Title: Mus musculus Tcp11l1 (T-complex protein 11-like protein 1)

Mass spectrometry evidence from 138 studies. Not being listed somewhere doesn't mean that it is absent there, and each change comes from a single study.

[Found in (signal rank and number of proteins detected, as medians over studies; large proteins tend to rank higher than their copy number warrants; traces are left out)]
* iKras PDAC cells; rank 1200 of 5100 (1 study)
* peripheral nerve; rank 1000 of 2900 (1 study)
* sciatic nerve; rank 2000 of 6400 (5 studies, 1400 to 2700)
* nucleus accumbens; rank 1900 of 5400 (1 study)
* dorsal root ganglion; rank 2400 of 7900 (3 studies, 2100 to 2600)
* hypothalamus; rank 2200 of 6300 (5 studies, 1600 to 3200)
* lens fiber cells; rank 1400 of 2400 (1 study)
* spinal cord; rank 1700 of 3500 (3 studies, 1700 to 2000)
* cerebellum; rank 2600 of 6600 (5 studies, 2100 to 3200)
* hippocampal neurons; rank 2700 of 7300 (2 studies, 2700 to 2800)
* thalamus; rank 3000 of 8800 (1 study)
* primary neurons; rank 3300 of 9200 (1 study)
* mast cells; rank 2800 of 6600 (1 study)
* brain; rank 2700 of 5900 (31 studies, middle half 2300 to 3200)
* cortical neurons (Mus musculus with West Nile virus); rank 2500 of 4800 (1 study)
* cortex; rank 2600 of 5400 (2 studies, 2400 to 2800)
* cultured hippocampal neurons; rank 2400 of 4400 (1 study)
* prefrontal cortex; rank 2800 of 5600 (4 studies, 2300 to 3800)
* cerebral cortex; rank 3200 of 6800 (7 studies, 2200 to 4200)
* hippocampus; rank 2800 of 5000 (23 studies, middle half 2500 to 2900)
* astrocytes; rank 3200 of 6800 (2 studies, 3200 to 3300)
* cortical neurons; rank 3100 of 6000 (5 studies, 2600 to 4300)
* cortico-hippocampal neurons; rank 2600 of 4000 (1 study)
* mini-oocytes; rank 3200 of 6000 (1 study)
* lung; rank 3700 of 8000 (2 studies, 3500 to 3900)
* forebrain; rank 3700 of 7600 (1 study)
* midbrain; rank 3100 of 5100 (1 study)
* quadriceps muscle; rank 2800 of 4000 (1 study)
* striatum; rank 3300 of 5700 (7 studies, 2100 to 3800)
* retina; rank 3800 of 6100 (5 studies, 3000 to 4200)
* bone marrow-derived macrophages; rank 3900 of 6300 (3 studies, 3200 to 4500)
* embryonic fibroblasts; rank 4500 of 7900 (4 studies, 4300 to 6000)
* microglia; rank 4200 of 6700 (2 studies, 3400 to 5000)
* MH22a cells; rank 4100 of 6300 (1 study)
* LM3 cells; rank 4000 of 5800 (1 study)
* podocytes; rank 4700 of 7400 (1 study)
* spleen; rank 4500 of 6600 (1 study)
* MIN6 cells; rank 5200 of 8300 (1 study)
* cultured microglia; rank 4800 of 7000 (1 study)
* pancreatic cancer cells; rank 4900 of 7100 (1 study)
* embryo head; rank 5000 of 7400 (1 study)
* glomeruli; rank 5700 of 9700 (1 study)
* pluripotent stem cells; rank 4900 of 7000 (1 study)
* C2C12 cells; rank 5000 of 7200 (1 study)
* spinal cord macrophages; rank 5400 of 8400 (1 study)
* IMG microglial cells; rank 5600 of 8100 (1 study)
* kidney; rank 6700 of 11000 (1 study)

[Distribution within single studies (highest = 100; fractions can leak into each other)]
* brain 100, liver 34, kidney 33
* sciatic nerve 100, dorsal spinal cord 71, dorsal root ganglion 60
* fractions of neural stem cells: cytosol 100, whole 65, nucleus 21
* cerebellum 100, tectum 77, striatum 72, septum 63, down to frontal cortex 47

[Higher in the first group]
* medium from Atg7 knockout adipocytes vs medium from wild type adipocytes, both on high-fat diet — medium conditioned for 24 h by gonadal white adipose tissue adipocytes from high-fat-diet-fed mice — 2.1x (n=4)
* 32 °C vs 37 °C, both in 350 mOsm/l medium — quiescent primary lung fibroblasts from mice, grown to confluence in culture — 1.4x (n=2)
* Neisseria OMVs (50 µg/mL, 24 h) vs PBS — mouse macrophages in culture — 1.7x (n=3)
* E15.5 vs E14 — neocortex lysate of CD-1 mice — 1.7x (n=3)

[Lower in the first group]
* DSS colitis day 80 vs healthy — decellularized extracellular matrix of colon from mice — 2.7x (n=5)
* Slc6a6 (TauT) knockout vs wild type — Lin-negative leukemia stem cells sorted from spleens of leukemic mice — 1.8x (n=5)

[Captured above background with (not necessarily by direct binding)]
* astrocyte TurboID pull-down vs tdTomato control pull-down, both PBS-injected — streptavidin pull-downs of biotinylated proteins from cortex of adult mice with astrocyte-specific AAV expression — 2.7x (n=3)

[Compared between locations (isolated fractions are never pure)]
* isolated brain endothelial cells vs full brain tissue — Mus musculus — 14x lower (n=4)
* cerebellum vs frontal cortex — Mus musculus — 2.1x higher (n=8)
* kidney vs brain — Mus musculus — 3.1x lower (n=2)
* liver vs brain — Mus musculus — 3x lower (n=2)
* nucleus vs whole cell input — mouse neural stem cells — 3.2x lower (n=4)
* nucleus vs cytosol — mouse neural stem cells — 5x lower (n=4)

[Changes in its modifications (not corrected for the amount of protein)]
* S55 phosphorylation (Q8BTG3): Fgfr2 lacking exon 18 overexpression vs GFP — mouse NMuMG mammary epithelial cells stably expressing the indicated construct — 1.6x lower (n=4)
* T62 phosphorylation (Q8BTG3): TrkC D240A;D242A knock-in vs wild type — cortex of 4-6 week-old mice — 1.5x higher (n=4)